== CSY3 (Citrate synthase 3, peroxisomal) in Arabidopsis thaliana [Q9SJH7] ==

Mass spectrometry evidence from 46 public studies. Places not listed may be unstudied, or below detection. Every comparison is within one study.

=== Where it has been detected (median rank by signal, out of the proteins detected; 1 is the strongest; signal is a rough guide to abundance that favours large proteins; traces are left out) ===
* cell suspension culture	no. 630 of 4800 (1 study)
* seed	no. 430 of 1400 (3 studies, 220 to 450)
* dry seed	no. 630 of 2800 (1 study)
* root	no. 940 of 5700 (6 studies, 390 to 2400)
* seedling	no. 1300 of 3900 (14 studies, middle half 600 to 1400)
* cultured cells	no. 1200 of 3500 (3 studies, 500 to 2000)
* seedling (Arabidopsis thaliana with Actinacidiphila bryophytorum)	no. 1200 of 2400 (1 study)
* seedling (Arabidopsis thaliana with Actinacidiphila cocklensis)	no. 1200 of 2400 (1 study)
* leaf epidermis (Arabidopsis thaliana with Fusarium graminearum)	no. 1500 of 3600 (1 study)
* shoot	no. 2000 of 6000 (3 studies, 540 to 3000)
* leaf	no. 1400 of 2800 (5 studies, 1000 to 2000)
* rosette	no. 1800 of 4600 (2 studies, 1500 to 2100)
* leaf epidermis	no. 1600 of 3700 (1 study)
* whole plant	no. 2200 of 4600 (5 studies, 980 to 2700)

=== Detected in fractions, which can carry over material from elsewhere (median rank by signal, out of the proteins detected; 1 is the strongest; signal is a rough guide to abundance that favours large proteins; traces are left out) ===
* hypocotyl, cytosol	no. 240 of 2900 (1 study)
* cell suspension culture, soluble fraction	no. 930 of 6000 (1 study)
* cultured cells, clathrin-coated vesicles	no. 790 of 3400 (1 study)
* seed, monosomes	no. 1200 of 6300 (1 study)
* seed, polysomes	no. 1400 of 5300 (1 study)

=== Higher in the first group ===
* seeds of Arabidopsis thaliana accession Cvi-0; imbibed (48 h) vs after-ripened seeds, monosomal fraction: 1.7x (n=3)
* whole Arabidopsis thaliana plants; var1-1 mutant vs wild type, under cold stress at 12 °C: 9.6x (n=3)
* Arabidopsis thaliana plants; carbon starvation vs control with carbon, in atg5 knockout: 1.7x (n=4)
* Arabidopsis thaliana plants; carbon starvation vs control with carbon, in atg7 knockout: 1.7x (n=4)
* Arabidopsis thaliana plants; nitrogen starvation vs control with nitrogen, in atg7 knockout: 1.6x (n=4)
* Arabidopsis thaliana plants; carbon starvation vs control with carbon, in atg8 nine-gene mutant: 1.8x (n=4)

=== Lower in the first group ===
* Arabidopsis thaliana suspension cell cultures; phosphate vs phosphate-starved: 1.7x (n=4)
* Arabidopsis thaliana suspension cell cultures; phosphite vs phosphate-starved: 1.8x (n=4)
* whole seedlings of Arabidopsis thaliana Col-0 grown 3 days in the dark; 48 h white light vs 0 h (etiolated): 1.7x (n=3)
* whole seedlings of Arabidopsis thaliana Col-0 grown 3 days in the dark; 72 h white light vs 0 h (etiolated): 2x (n=3)
* whole seedlings of Arabidopsis thaliana Col-0 grown 3 days in the dark; 96 h white light vs 0 h (etiolated): 2.6x (n=3)

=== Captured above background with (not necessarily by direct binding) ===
* streptavidin pull-downs of mitochondria from Arabidopsis thaliana root cell cultures; MTF BirA mitochondrial pull-down vs wild-type control pull-down: 2.7x (n=3)
* mRACE affinity purifications from Arabidopsis thaliana root cultures; mRACE pull-down of MTF-labelled mitochondria vs wild-type negative control, root cultures: 2.9x (n=3)
* mRACE affinity purifications from seedlings of Arabidopsis thaliana; mRACE pull-down of MTF-labelled mitochondria vs wild-type negative control, seedlings: 2.8x (n=4)